# Amuc_2070 – Catalase in Akkermansia muciniphila [B2UPA8]

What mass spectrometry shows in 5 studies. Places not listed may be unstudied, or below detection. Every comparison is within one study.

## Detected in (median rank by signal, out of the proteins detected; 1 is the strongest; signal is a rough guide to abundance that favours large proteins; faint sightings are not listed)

  feces (Mus musculus with Bacteroides caecimuris with Akkermansia muciniphila) | no. 580 of 3900 (1 study)
  cultured cells | no. 310 of 710 (3 studies, 240 to 330)

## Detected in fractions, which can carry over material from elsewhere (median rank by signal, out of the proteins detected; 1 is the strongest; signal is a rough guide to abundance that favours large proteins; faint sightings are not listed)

  cultured cells, EV-free supernatant | no. 33 of 1000 (1 study)

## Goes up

  added Akkermansia muciniphila vs Bacteroides caecimuris alone, in control mice — feces of gnotobiotic mice colonized with Bacteroides caecimuris — quantified only in wild type, +Akkermansia (n=6)
  added Akkermansia muciniphila vs Bacteroides caecimuris alone, in Hsp60-deleted mice — feces of gnotobiotic mice colonized with Bacteroides caecimuris — quantified only in Hsp60 deletion, +Akkermansia (n=6)

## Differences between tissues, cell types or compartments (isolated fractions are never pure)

  extracellular vesicles vs EV-free supernatant — secreted fractions of Akkermansia muciniphila culture medium — 18× lower (n=3)